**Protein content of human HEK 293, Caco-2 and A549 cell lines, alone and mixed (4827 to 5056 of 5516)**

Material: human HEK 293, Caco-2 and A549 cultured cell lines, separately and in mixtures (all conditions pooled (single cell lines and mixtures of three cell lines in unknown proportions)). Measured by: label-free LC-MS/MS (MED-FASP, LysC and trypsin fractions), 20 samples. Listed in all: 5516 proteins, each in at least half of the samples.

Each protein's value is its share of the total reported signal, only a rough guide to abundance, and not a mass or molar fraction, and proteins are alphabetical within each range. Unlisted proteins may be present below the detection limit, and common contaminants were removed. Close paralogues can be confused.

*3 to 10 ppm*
- ABAT 4-aminobutyrate aminotransferase, mitochondrial
- ABHD4 (Lyso)-N-acylphosphatidylethanolamine lipase
- ADAM15 Disintegrin and metalloproteinase domain-containing protein 15
- ADCY6/ADCY5 Adenylate cyclase type 6
- ADGRG6 Adhesion G-protein coupled receptor G6
- AGO1/AGO3/AGO4 Protein argonaute-1
- ALDH1A3 Retinaldehyde dehydrogenase 3
- APTX Aprataxin
- ARFGAP3 ADP-ribosylation factor GTPase-activating protein 3
- ARHGAP8 Rho GTPase-activating protein 8
- ARHGEF40 Rho guanine nucleotide exchange factor 40
- ARMC8 Armadillo repeat-containing protein 8
- ARMC9 LisH domain-containing protein ARMC9
- ARNT Aryl hydrocarbon receptor nuclear translocator
- ASRGL1 Isoaspartyl peptidase/L-asparaginase
- ATF7IP Activating transcription factor 7-interacting protein 1
- ATL1 Atlastin-1
- AURKB Aurora kinase B
- BAG4 BAG family molecular chaperone regulator 4
- BLTP3A Bridge-like lipid transfer protein family member 3A
- BPGM Bisphosphoglycerate mutase
- BSCL2 Seipin
- C1D Nuclear nucleic acid-binding protein C1D
- C1orf198 Uncharacterized protein C1orf198
- C2orf49 Ashwin
- CARNMT1 Carnosine N-methyltransferase
- CASP10 Caspase-10
- CBX8 Chromobox protein homolog 8
- CCDC127 Coiled-coil domain-containing protein 127
- CCDC88A Girdin
- CDC20 Cell division cycle protein 20 homolog
- CDC34 Ubiquitin-conjugating enzyme E2 R1
- CEP250 Centrosome-associated protein CEP250
- CHCHD5 Coiled-coil-helix-coiled-coil-helix domain-containing protein 5
- CHST13 Carbohydrate sulfotransferase 13
- CISD3 CDGSH iron-sulfur domain-containing protein 3, mitochondrial
- CLCN3/CLCN4 H(+)/Cl(-) exchange transporter 3
- CLK3 Dual specificity protein kinase CLK3
- COL7A1 Collagen alpha-1(VII) chain
- COQ7 NADPH-dependent 3-demethoxyubiquinone 3-hydroxylase, mitochondrial
- CTDSPL2 CTD small phosphatase-like protein 2
- CUSTOS Protein CUSTOS
- DAPK3 Death-associated protein kinase 3
- DCP1A mRNA-decapping enzyme 1A
- DDX3Y ATP-dependent RNA helicase DDX3Y
- DENND11 DENN domain-containing protein 11
- DHX34 Probable ATP-dependent RNA helicase DHX34
- DHX35 Probable ATP-dependent RNA helicase DHX35
- DLGAP4 Disks large-associated protein 4
- DNAJC1 DnaJ homolog subfamily C member 1
- DNAJC17 DnaJ homolog subfamily C member 17
- DPY19L3 Protein C-mannosyl-transferase DPY19L3
- DUS1L tRNA-dihydrouridine(16/17) synthase [NAD(P)(+)]-like
- DYNC2H1 Cytoplasmic dynein 2 heavy chain 1
- ECT2 Protein ECT2
- EDRF1 Erythroid differentiation-related factor 1
- ENDOG Endonuclease G, mitochondrial
- ENPP4 Bis(5'-adenosyl)-triphosphatase ENPP4
- ESPL1 Separin
- ETFDH Electron transfer flavoprotein-ubiquinone oxidoreductase, mitochondrial
- F7 Coagulation factor VII
- FAIM Fas apoptotic inhibitory molecule 1
- FBRS Fibrosin
- FBXO4 F-box only protein 4
- FBXW9 F-box/WD repeat-containing protein 9
- FDX1 Adrenodoxin, mitochondrial
- FEM1B Protein fem-1 homolog B
- FHIP1B FHF complex subunit HOOK-interacting protein 1B
- FHIP2B FHF complex subunit HOOK-interacting protein 2B
- FKRP Ribitol 5-phosphate transferase FKRP
- FOXK2 Forkhead box protein K2
- FTL Ferritin light chain
- FXN Frataxin, mitochondrial
- GALNT4 Polypeptide N-acetylgalactosaminyltransferase 4
- GBA2 Non-lysosomal glucosylceramidase
- GK/GK3 Glycerol kinase
- GOLGA7 Golgin subfamily A member 7
- GPALPP1 GPALPP motifs-containing protein 1
- GPATCH8 G patch domain-containing protein 8
- GSTM2 Glutathione S-transferase Mu 2
- GUF1 Translation factor GUF1, mitochondrial
- HAUS3 HAUS augmin-like complex subunit 3
- HGSNAT Heparan-alpha-glucosaminide N-acetyltransferase
- HNMT Histamine N-methyltransferase
- HOMER1 Homer protein homolog 1
- IFRD2 Interferon-related developmental regulator 2
- IGF2 Insulin-like growth factor 2
- IGFBP4 Insulin-like growth factor-binding protein 4
- IKBKB Inhibitor of nuclear factor kappa-B kinase subunit beta
- INCENP Inner centromere protein
- INPP4A Inositol polyphosphate-4-phosphatase type I A
- INPP5F Phosphatidylinositide phosphatase SAC2
- INSR Insulin receptor
- INTS9 Integrator complex subunit 9
- ISG20L2 Interferon-stimulated 20 kDa exonuclease-like 2
- ITSN1 Intersectin-1
- ITSN2 Intersectin-2
- JAK1 Tyrosine-protein kinase JAK1
- KATNB1 Katanin p80 WD40 repeat-containing subunit B1
- KIF5C Kinesin heavy chain isoform 5C
- KLHL15 Kelch-like protein 15
- KLHL42 Kelch-like protein 42
- KMT2B Histone-lysine N-methyltransferase 2B
- LAMTOR4 Ragulator complex protein LAMTOR4
- LDLR Low-density lipoprotein receptor
- LGMN Legumain
- LHPP Phospholysine phosphohistidine inorganic pyrophosphate phosphatase
- LONRF2 LON peptidase N-terminal domain and RING finger protein 2
- LRCH4 Leucine-rich repeat and calponin homology domain-containing protein 4
- LRRC8A Volume-regulated anion channel subunit LRRC8A
- MARCHF6 E3 ubiquitin-protein ligase MARCHF6
- MECP2 Methyl-CpG-binding protein 2
- MECR Enoyl-[acyl-carrier-protein] reductase, mitochondrial
- MED29 Mediator of RNA polymerase II transcription subunit 29
- MFSD3 Major facilitator superfamily domain-containing protein 3
- MGLL Monoglyceride lipase
- MICAL2 [F-actin]-monooxygenase MICAL2
- MINDY3 Ubiquitin carboxyl-terminal hydrolase MINDY-3
- MPHOSPH6 M-phase phosphoprotein 6
- MPZL2 Myelin protein zero-like protein 2
- MRFAP1 MORF4 family-associated protein 1
- MRPL27 Large ribosomal subunit protein bL27m
- MRPL33 Large ribosomal subunit protein bL33m
- MSI1 RNA-binding protein Musashi homolog 1
- MTG2 Mitochondrial ribosome-associated GTPase 2
- MTR Methionine synthase
- MXRA8 Matrix remodeling-associated protein 8
- MYL6B Myosin light chain 6B
- MYRF Myelin regulatory factor
- MZT2B Mitotic-spindle organizing protein 2B
- N4BP1 NEDD4-binding protein 1
- NAGA Alpha-N-acetylgalactosaminidase
- NAGPA N-acetylglucosamine-1-phosphodiester alpha-N-acetylglucosaminidase
- NDRG2 Protein NDRG2
- NDUFAF5 Arginine-hydroxylase NDUFAF5, mitochondrial
- NFYB Nuclear transcription factor Y subunit beta
- NLRX1 NLR family member X1
- NOTCH2 Neurogenic locus notch homolog protein 2
- NUDT8 Mitochondrial coenzyme A diphosphatase NUDT8
- NUP42 Nucleoporin NUP42
- OSBPL2 Oxysterol-binding protein-related protein 2
- OTUD6B Deubiquitinase OTUD6B
- OXSM 3-oxoacyl-[acyl-carrier-protein] synthase, mitochondrial
- PCF11 Pre-mRNA cleavage complex 2 protein Pcf11
- PEX11A Peroxisomal membrane protein 11A
- PGS1 CDP-diacylglycerol--glycerol-3-phosphate 3-phosphatidyltransferase, mitochondrial
- PLLP Plasmolipin
- PMF1 Polyamine-modulated factor 1
- PMS2 Mismatch repair endonuclease PMS2
- PNKD Probable thioesterase PNKD
- POLB DNA polymerase beta
- POLE4 DNA polymerase epsilon subunit 4
- POLR3D DNA-directed RNA polymerase III subunit RPC4
- PON3 Serum paraoxonase/lactonase 3
- PRR12 Proline-rich protein 12
- PRTFDC1 Phosphoribosyltransferase domain-containing protein 1
- PSMG3 Proteasome assembly chaperone 3
- PTPN6 Tyrosine-protein phosphatase non-receptor type 6
- PTRH1 Peptidyl-tRNA hydrolase
- RAB20 Ras-related protein Rab-20
- RAB2B Ras-related protein Rab-2B
- RABGAP1L Rab GTPase-activating protein 1-like
- RABGEF1 Rab5 GDP/GTP exchange factor
- RAP1GAP Rap1 GTPase-activating protein 1
- RAP2C Ras-related protein Rap-2c
- RAPGEF6 Rap guanine nucleotide exchange factor 6
- RBBP6 E3 ubiquitin-protein ligase RBBP6
- RCCD1 RCC1 domain-containing protein 1
- RGPD3 RanBP2-like and GRIP domain-containing protein 3
- RING1 E3 ubiquitin-protein ligase RING1
- RMI2 RecQ-mediated genome instability protein 2
- RNF7 RING-box protein 2
- RPP25 Ribonuclease P protein subunit p25
- RPRD1A Regulation of nuclear pre-mRNA domain-containing protein 1A
- RRP36 Ribosomal RNA processing protein 36 homolog
- SDE2 Splicing regulator SDE2
- SETD1A Histone-lysine N-methyltransferase SETD1A
- SETD7 Histone-lysine N-methyltransferase SETD7
- SFSWAP Splicing factor, suppressor of white-apricot homolog
- SGSH N-sulphoglucosamine sulphohydrolase
- SH2B1 SH2B adapter protein 1
- SIRT2 NAD-dependent protein deacetylase sirtuin-2
- SLC17A5 Sialin
- SLC23A2 Solute carrier family 23 member 2
- SLC26A6 Solute carrier family 26 member 6
- SLC39A1 Zinc transporter ZIP1
- SLC49A4 Solute carrier family 49 member 4
- SLC6A15 Sodium-dependent neutral amino acid transporter B(0)AT2
- SLC9A7 Sodium/hydrogen exchanger 7
- SMIM20 Small integral membrane protein 20
- SNAP47 Synaptosomal-associated protein 47
- SNAPIN SNARE-associated protein Snapin
- SPTY2D1 Protein SPT2 homolog
- SRSF12 Serine/arginine-rich splicing factor 12
- SSU72 RNA polymerase II subunit A C-terminal domain phosphatase SSU72
- ST14 Suppressor of tumorigenicity 14 protein
- STARD3NL STARD3 N-terminal-like protein
- STXBP1 Syntaxin-binding protein 1
- SZRD1 SUZ RNA-binding domain-containing
- TAF8 Transcription initiation factor TFIID subunit 8
- TBPL1 TATA box-binding protein-like 1
- TCIRG1 V-type proton ATPase 116 kDa subunit a 3
- TIA1 Cytotoxic granule associated RNA binding protein TIA1
- TMEM120A Transmembrane protein 120A
- TMLHE Trimethyllysine dioxygenase, mitochondrial
- TNFRSF1A Tumor necrosis factor receptor superfamily member 1A
- TRAPPC2L Trafficking protein particle complex subunit 2-like protein
- TRAPPC8 Trafficking protein particle complex subunit 8
- TRIM14 Tripartite motif-containing protein 14
- TRIM32 E3 ubiquitin-protein ligase TRIM32
- TUT1 Speckle targeted PIP5K1A-regulated poly(A) polymerase
- TWNK Twinkle mtDNA helicase
- UBE2E1 Ubiquitin-conjugating enzyme E2 E1
- ULK3 Serine/threonine-protein kinase ULK3
- UPP1 Uridine phosphorylase 1
- USF2 Upstream stimulatory factor 2
- USP30 Ubiquitin carboxyl-terminal hydrolase 30
- VAMP5 Vesicle-associated membrane protein 5
- VEZT Vezatin
- VIPAS39 Spermatogenesis-defective protein 39 homolog
- VRK2 Serine/threonine-protein kinase VRK2
- WDR13 WD repeat-containing protein 13
- XYLB Xylulose kinase
- YBX2 Y-box-binding protein 2
- YIPF2 Protein YIPF2
- YIPF4 Protein YIPF4
- YJU2 Splicing factor YJU2
- YPEL5 Protein yippee-like 5
- ZC3H7B Zinc finger CCCH domain-containing protein 7B
- ZNF687 Zinc finger protein 687